== enc (Protein encore) in Drosophila melanogaster ==

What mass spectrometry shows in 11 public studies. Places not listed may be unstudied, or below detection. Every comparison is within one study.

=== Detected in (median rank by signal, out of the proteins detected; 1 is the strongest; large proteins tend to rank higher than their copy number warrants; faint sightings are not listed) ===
testis: no. 1700 of 5700 (1 study)
preblastoderm embryo extract: no. 1600 of 2500 (1 study)
S2R+ cells: no. 2800 of 4200 (1 study)
prepupa: no. 3900 of 6900 (1 study)
head: no. 3700 of 5800 (2 studies, 3400 to 4100)

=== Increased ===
P. entomophila infection (16 h) vs uninfected, in dissected guts of adult male Drosophila melanogaster: 3× (n=5)
salm knockdown vs wild type, in indirect flight muscles of adult Drosophila melanogaster: 2.1× (n=2)

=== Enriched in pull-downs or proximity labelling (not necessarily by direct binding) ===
Hrp48-GFP pull-down vs GFP alone, in anti-GFP pull-downs from ovaries of transgenic Drosophila melanogaster flies: quantified only in Hrp48 (n=3)
Vasa-GFP pull-down vs GFP alone, in anti-GFP pull-downs from ovaries of transgenic Drosophila melanogaster flies: quantified only in Vasa (n=3)
UV crosslinked vs non-crosslinked, in oligo-dT polyA+ RNA pull-downs from Drosophila S2 cells: 3.9× (n=3)
MIM-Emerald pull-down vs yw control pull-down, in anti-GFP pull-downs from salivary glands of third instar Drosophila melanogaster larvae: 4.1× (n=4)

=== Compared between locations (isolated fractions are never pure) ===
jump muscle vs flight muscle, in Drosophila melanogaster: 4.3× higher (n=2)